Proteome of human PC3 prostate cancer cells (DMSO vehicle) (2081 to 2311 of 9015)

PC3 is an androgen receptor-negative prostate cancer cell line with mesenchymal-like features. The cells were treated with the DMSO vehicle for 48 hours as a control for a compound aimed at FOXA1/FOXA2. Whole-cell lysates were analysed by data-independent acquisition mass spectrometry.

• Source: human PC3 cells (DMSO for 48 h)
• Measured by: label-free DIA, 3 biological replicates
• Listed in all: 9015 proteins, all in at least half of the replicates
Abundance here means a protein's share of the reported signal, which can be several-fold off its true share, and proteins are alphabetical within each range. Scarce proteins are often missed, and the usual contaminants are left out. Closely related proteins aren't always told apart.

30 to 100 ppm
• Mth938 domain-containing protein (AAMDC) [Q9H7C9]
• Acyl-coenzyme A thioesterase 2, mitochondrial (ACOT2) [P49753]
• Long-chain-fatty-acid--CoA ligase 1 (ACSL1) [P33121]
• Proteasomal ubiquitin receptor ADRM1 (ADRM1) [Q16186]
• Axin interactor, dorsalization-associated protein (AIDA) [Q96BJ3]
• Dolichyl pyrophosphate Glc1Man9GlcNAc2 alpha-1,3-glucosyltransferase (ALG8) [Q9BVK2]
• Ankyrin repeat domain-containing protein 17 (ANKRD17) [O75179]
• AP-1 complex subunit mu-2 (AP1M2) [Q9Y6Q5]
• DCC-interacting protein 13-alpha (APPL1) [Q9UKG1]
• RNA helicase aquarius (AQR) [O60306]
• ADP-ribosylation factor GTPase-activating protein 1 (ARFGAP1) [Q8N6T3]
• Sodium/potassium-transporting ATPase subunit beta-3 (ATP1B3) [P54709]
• Beta-2-microglobulin (B2M) [P61769]
• Basal cell adhesion molecule (BCAM) [P50895]
• Pre-mRNA-splicing factor SPF27 (BCAS2) [O75934]
• 2-oxoisovalerate dehydrogenase subunit alpha, mitochondrial (BCKDHA) [P12694]
• Dual E2 ubiquitin-conjugating enzyme/E3 ubiquitin-protein ligase BIRC6 (BIRC6) [Q9NR09]
• Integrator complex assembly factor BRAT1 (BRAT1) [Q6PJG6]
• Protein BRICK1 (BRK1) [Q8WUW1]
• UPF0489 protein C5orf22 (C5orf22) [Q49AR2]
• Calmodulin-regulated spectrin-associated protein 2 (CAMSAP2) [Q08AD1]
• Coiled-coil and C2 domain-containing protein 1A (CC2D1A) [Q6P1N0]
• Coiled-coil domain-containing protein 50 (CCDC50) [Q8IVM0]
• CD109 antigen (CD109) [Q6YHK3]
• CDP-diacylglycerol--inositol 3-phosphatidyltransferase (CDIPT) [O14735]
• Cyclin-dependent kinase 2 (CDK2) [P24941]
• CDK5 regulatory subunit-associated protein 3 (CDK5RAP3) [Q96JB5]
• Charged multivesicular body protein 2b (CHMP2B) [Q9UQN3]
• Clathrin light chain A (CLTA) [P09496]
• 2',3'-cyclic-nucleotide 3'-phosphodiesterase (CNP) [P09543]
• Bifunctional coenzyme A synthase (COASY) [Q13057]
• COP9 signalosome complex subunit 7a (COPS7A) [Q9UBW8]
• Cleavage and polyadenylation specificity factor subunit 1 (CPSF1) [Q10570]
• Cleavage and polyadenylation specificity factor subunit 2 (CPSF2) [Q9P2I0]
• C-terminal-binding protein 2 (CTBP2) [P56545]
• CTD small phosphatase-like protein 2 (CTDSPL2) [Q05D32]
• Cathepsin B (CTSB) [P07858]
• Cytohesin-2 (CYTH2) [Q99418]
• Dolichyl-diphosphooligosaccharide--protein glycosyltransferase subunit DAD1 (DAD1) [P61803]
• DDB1- and CUL4-associated factor 7 (DCAF7) [P61962]
• Probable ATP-dependent RNA helicase DDX49 (DDX49) [Q9Y6V7]
• Dihydrofolate reductase (DHFR) [P00374]
• ATP-dependent RNA helicase DHX29 (DHX29) [Q7Z478]
• DnaJ homolog subfamily C member 7 (DNAJC7) [Q99615]
• Aspartyl aminopeptidase (DNPEP) [Q9ULA0]
• Deoxynucleotidyltransferase terminal-interacting protein 1 (DNTTIP1) [Q9H147]
• Cytoplasmic dynein 1 intermediate chain 2 (DYNC1I2) [Q13409]
• Dynein light chain Tctex-type 1 (DYNLT1) [P63172]
• Dynein light chain Tctex-type 3 (DYNLT3) [P51808]
• eIF-2-alpha kinase GCN2 (EIF2AK4) [Q9P2K8]
• Translation initiation factor eIF2B subunit alpha (EIF2B1) [Q14232]
• ELAV-like protein 2 (ELAVL2) [Q12926]
• Very long chain fatty acid elongase 5 (ELOVL5) [Q9NYP7]
• Enolase-phosphatase E1 (ENOPH1) [Q9UHY7]
• Mitochondrial enolase superfamily member 1 (ENOSF1) [Q7L5Y1]
• Transcription and mRNA export factor ENY2 (ENY2) [Q9NPA8]
• Protein 4.1 (EPB41) [P11171]
• ESF1 homolog (ESF1) [Q9H501]
• Exonuclease 3'-5' domain-containing protein 2 (EXD2) [Q9NVH0]
• Exocyst complex component 4 (EXOC4) [Q96A65]
• Exocyst complex component 6B (EXOC6B) [Q9Y2D4]
• Exosome complex component 10 (EXOSC10) [Q01780]
• Exosome complex component RRP45 (EXOSC9) [Q06265]
• Fatty acid-binding protein, adipocyte (FABP4) [P15090]
• Constitutive coactivator of PPAR-gamma-like protein 1 (FAM120A) [Q9NZB2]
• FAST kinase domain-containing protein 2, mitochondrial (FASTKD2) [Q9NYY8]
• FAST kinase domain-containing protein 5, mitochondrial (FASTKD5) [Q7L8L6]
• FK506-binding protein 15 (FKBP15) [Q5T1M5]
• Protein FRG1 (FRG1) [Q14331]
• Transcriptional repressor p66-alpha (GATAD2A) [Q86YP4]
• Lysosomal acid glucosylceramidase (GBA1) [P04062]
• Grancalcin (GCA) [P28676]
• Glutamate--cysteine ligase catalytic subunit (GCLC) [P48506]
• Glutamate--cysteine ligase regulatory subunit (GCLM) [P48507]
• Gem-associated protein 4 (GEMIN4) [P57678]
• Gamma-glutamyl hydrolase (GGH) [Q92820]
• GRB10-interacting GYF protein 2 (GIGYF2) [Q6Y7W6]
• Beta-galactosidase (GLB1) [P16278]
• Glutaredoxin-1 (GLRX) [P35754]
• GDP-mannose 4,6 dehydratase (GMDS) [O60547]
• Guanine nucleotide-binding protein subunit alpha-13 (GNA13) [Q14344]
• Guanine nucleotide-binding protein G(s) subunit alpha isoforms short (GNAS) [P63092]
• Golgin subfamily A member 2 (GOLGA2) [Q08379]
• GPI-anchor transamidase component GPAA1 (GPAA1) [O43292]
• Growth factor receptor-bound protein 10 (GRB10) [Q13322]
• GrpE protein homolog 2, mitochondrial (GRPEL2) [Q8TAA5]
• GTP-binding protein 10 (GTPBP10) [A4D1E9]
• Glycogen [starch] synthase, muscle (GYS1) [P13807]
• HCLS1-associated protein X-1 (HAX1) [O00165]
• HEAT repeat-containing protein 3 (HEATR3) [Q7Z4Q2]
• E3 ubiquitin-protein ligase HECTD1 (HECTD1) [Q9ULT8]
• Heat shock factor-binding protein 1 (HSBP1) [O75506]
• 17S U2 SnRNP complex component HTATSF1 (HTATSF1) [O43719]
• Protein Red (IK) [Q13123]
• Integrator complex subunit 11 (INTS11) [Q5TA45]
• Integrator complex subunit 3 (INTS3) [Q68E01]
• Interferon regulatory factor 3 (IRF3) [Q14653]
• Protein IWS1 homolog (IWS1) [Q96ST2]
• Kinesin-like protein KIF11 (KIF11) [P52732]
• Chromosome-associated kinesin KIF4A (KIF4A) [O95239]
• Protein KRI1 homolog (KRI1) [Q8N9T8]
• Ragulator complex protein LAMTOR2 (LAMTOR2) [Q9Y2Q5]
• LEM domain-containing protein 2 (LEMD2) [Q8NC56]
• Protein lin-7 homolog C (LIN7C) [Q9NUP9]
• Lethal(2) giant larvae protein homolog 1 (LLGL1) [Q15334]
• Leucine-rich repeat and WD repeat-containing protein 1 (LRWD1) [Q9UFC0]
• E3 ubiquitin-protein ligase listerin (LTN1) [O94822]
• Lysophospholipase-like protein 1 (LYPLAL1) [Q5VWZ2]
• Mitogen-activated protein kinase kinase kinase kinase 4 (MAP4K4) [O95819]
• Mitogen-activated protein kinase 14 (MAPK14) [Q16539]
• MAP kinase-activated protein kinase 3 (MAPKAPK3) [Q16644]
• Monoglyceride lipase (MGLL) [Q99685]
• Melanoma inhibitory activity protein 2 (MIA2) [Q96PC5]
• Matrix metalloproteinase-14 (MMP14) [P50281]
• Molybdopterin synthase catalytic subunit (MOCS2) [O96007]
• MRG/MORF4L-binding protein (MRGBP) [Q9NV56]
• Large ribosomal subunit protein uL13m (MRPL13) [Q9BYD1]
• Large ribosomal subunit protein mL53 (MRPL53) [Q96EL3]
• Mitochondrial carrier homolog 2 (MTCH2) [Q9Y6C9]
• Nck-associated protein 1 (NCKAP1) [Q9Y2A7]
• NADH dehydrogenase [ubiquinone] 1 alpha subcomplex subunit 11 (NDUFA11) [Q86Y39]
• Neuronal growth regulator 1 (NEGR1) [Q7Z3B1]
• Nuclear factor NF-kappa-B p105 subunit (NFKB1) [P19838]
• Cysteine desulfurase (NFS1) [Q9Y697]
• NFU1 iron-sulfur cluster scaffold homolog, mitochondrial (NFU1) [Q9UMS0]
• MKI67 FHA domain-interacting nucleolar phosphoprotein (NIFK) [Q9BYG3]
• Notchless protein homolog 1 (NLE1) [Q9NVX2]
• Nucleolar protein 9 (NOP9) [Q86U38]
• 5'-nucleotidase domain-containing protein 1 (NT5DC1) [Q5TFE4]
• Nucleobindin-1 (NUCB1) [Q02818]
• Nucleobindin-2 (NUCB2) [P80303]
• Nucleoporin Nup43 (NUP43) [Q8NFH3]
• 2'-5'-oligoadenylate synthase 3 (OAS3) [Q9Y6K5]
• Protein OS-9 (OS9) [Q13438]
• Esterase OVCA2 (OVCA2) [Q8WZ82]
• Proteasomal ATPase-associated factor 1 (PAAF1) [Q9BRP4]
• Poly(A)-specific ribonuclease PARN (PARN) [O95453]
• Alpha-parvin (PARVA) [Q9NVD7]
• Programmed cell death protein 4 (PDCD4) [Q53EL6]
• Pyruvate dehydrogenase phosphatase regulatory subunit, mitochondrial (PDPR) [Q8NCN5]
• Proline-, glutamic acid- and leucine-rich protein 1 (PELP1) [Q8IZL8]
• ATP-dependent 6-phosphofructokinase, muscle type (PFKM) [P08237]
• Phosphopentomutase (PGM2) [Q96G03]
• Phosphatidylinositol 4-kinase type 2-alpha (PI4K2A) [Q9BTU6]
• GPI-anchor transamidase component PIGU (PIGU) [Q9H490]
• Peptidyl-prolyl cis-trans isomerase NIMA-interacting 4 (PIN4) [Q9Y237]
• Serine/threonine-protein kinase N2 (PKN2) [Q16513]
• Tissue-type plasminogen activator (PLAT) [P00750]
• Putative phospholipase B-like 2 (PLBD2) [Q8NHP8]
• 5'-3' exonuclease PLD3 (PLD3) [Q8IV08]
• Proteolipid protein 2 (PLP2) [Q04941]
• Phosphomannomutase 2 (PMM2) [O15305]
• RNA-binding protein PNO1 (PNO1) [Q9NRX1]
• DNA polymerase alpha subunit B (POLA2) [Q14181]
• Serum paraoxonase/arylesterase 2 (PON2) [Q15165]
• NADPH--cytochrome P450 reductase (POR) [P16435]
• Inositol hexakisphosphate and diphosphoinositol-pentakisphosphate kinase 2 (PPIP5K2) [O43314]
• RelA-associated inhibitor (PPP1R13L) [Q8WUF5]
• 5'-AMP-activated protein kinase catalytic subunit alpha-1 (PRKAA1) [Q13131]
• 5'-AMP-activated protein kinase subunit gamma-1 (PRKAG1) [P54619]
• U4/U6 small nuclear ribonucleoprotein Prp3 (PRPF3) [O43395]
• Pre-mRNA-splicing factor 38A (PRPF38A) [Q8NAV1]
• Pre-mRNA-splicing factor 38B (PRPF38B) [Q5VTL8]
• 26S proteasome non-ATPase regulatory subunit 10 (PSMD10) [O75832]
• Inactive tyrosine-protein kinase 7 (PTK7) [Q13308]
• Prothymosin alpha (PTMA) [P06454]
• Tyrosine-protein phosphatase non-receptor type 12 (PTPN12) [Q05209]
• Pumilio homolog 3 (PUM3) [Q15397]
• Pyrroline-5-carboxylate reductase 2 (PYCR2) [Q96C36]
• Ras-related protein Rab-10 (RAB10) [P61026]
• Ras-related protein Rab-3D (RAB3D) [O95716]
• Rab3 GTPase-activating protein catalytic subunit (RAB3GAP1) [Q15042]
• Ran-binding protein 6 (RANBP6) [O60518]
• Rap1 GTPase-GDP dissociation stimulator 1 (RAP1GDS1) [P52306]
• RNA-binding protein 12 (RBM12) [Q9NTZ6]
• 2-iminobutanoate/2-iminopropanoate deaminase (RIDA) [P52758]
• Ribosomal oxygenase 2 (RIOX2) [Q8IUF8]
• Ribonuclease P protein subunit p40 (RPP40) [O75818]
• RNA polymerase-associated protein RTF1 homolog (RTF1) [Q92541]
• Replication termination factor 2 (RTF2) [Q9BY42]
• Serine dehydratase-like (SDSL) [Q96GA7]
• Translocation protein SEC63 homolog (SEC63) [Q9UGP8]
• Septin-6 (SEPTIN6) [Q14141]
• Splicing factor 3B subunit 5 (SF3B5) [Q9BWJ5]
• Sideroflexin-3 (SFXN3) [Q9BWM7]
• Mitochondrial glutamate carrier 1 (SLC25A22) [Q9H936]
• Kanadaptin (SLC4A1AP) [Q9BWU0]
• Solute carrier organic anion transporter family member 4A1 (SLCO4A1) [Q96BD0]
• Structural maintenance of chromosomes protein 2 (SMC2) [O95347]
• Structural maintenance of chromosomes protein 4 (SMC4) [Q9NTJ3]
• Nonsense-mediated mRNA decay factor SMG9 (SMG9) [Q9H0W8]
• Superoxide dismutase [Mn], mitochondrial (SOD2) [P04179]
• Transcription factor SOX-9 (SOX9) [P48436]
• Nuclear autoantigen Sp-100 (SP100) [P23497]
• Spindlin-1 (SPIN1) [Q9Y657]
• Splicing regulatory glutamine/lysine-rich protein 1 (SREK1) [Q8WXA9]
• Serine/arginine repetitive matrix protein 1 (SRRM1) [Q8IYB3]
• Syntaxin-12 (STX12) [Q86Y82]
• Symplekin (SYMPK) [Q92797]
• TBC1 domain family member 4 (TBC1D4) [O60343]
• Transforming growth factor beta-1-induced transcript 1 protein (TGFB1I1) [O43294]
• Thimet oligopeptidase (THOP1) [P52888]
• Transmembrane protein 70, mitochondrial (TMEM70) [Q9BUB7]
• Mitochondrial import receptor subunit TOM20 homolog (TOMM20) [Q15388]
• Torsin-1A (TOR1A) [O14656]
• Trophoblast glycoprotein (TPBG) [Q13641]
• Trafficking protein particle complex subunit 6B (TRAPPC6B) [Q86SZ2]
• E3 ubiquitin-protein ligase TRIP12 (TRIP12) [Q14669]
• Ubiquitin-protein ligase E3C (UBE3C) [Q15386]
• E3 ubiquitin-protein ligase UBR5 (UBR5) [O95071]
• Ubiquitin-fold modifier-conjugating enzyme 1 (UFC1) [Q9Y3C8]
• Uridine 5'-monophosphate synthase (UMPS) [P11172]
• Protein unc-119 homolog B (UNC119B) [A6NIH7]
• Regulator of nonsense transcripts 2 (UPF2) [Q9HAU5]
• Ubiquitin carboxyl-terminal hydrolase 24 (USP24) [Q9UPU5]
• Ubiquitin carboxyl-terminal hydrolase 28 (USP28) [Q96RU2]
• Something about silencing protein 10 (UTP3) [Q9NQZ2]
• Vesicle-associated membrane protein 8 (VAMP8) [Q9BV40]
• Deubiquitinating protein VCPIP1 (VCPIP1) [Q96JH7]
• Vacuolar protein sorting-associated protein 53 homolog (VPS53) [Q5VIR6]
• Vacuolar protein sorting-associated protein VTA1 homolog (VTA1) [Q9NP79]
• Vesicle transport through interaction with t-SNAREs homolog 1B (VTI1B) [Q9UEU0]
• WD repeat-containing protein 48 (WDR48) [Q8TAF3]
• WD repeat-containing protein 5 (WDR5) [P61964]
• WD repeat-containing protein 55 (WDR55) [Q9H6Y2]
• tRNA (34-2'-O)-methyltransferase regulator WDR6 (WDR6) [Q9NNW5]
• 3'-5' RNA helicase YTHDC2 (YTHDC2) [Q9H6S0]
• YTH domain-containing family protein 2 (YTHDF2) [Q9Y5A9]
• Zinc finger CCCH domain-containing protein 15 (ZC3H15) [Q8WU90]
• MYND-type zinc finger-containing chromatin reader ZMYND8 (ZMYND8) [Q9ULU4]
• DBIRD complex subunit ZNF326 (ZNF326) [Q5BKZ1]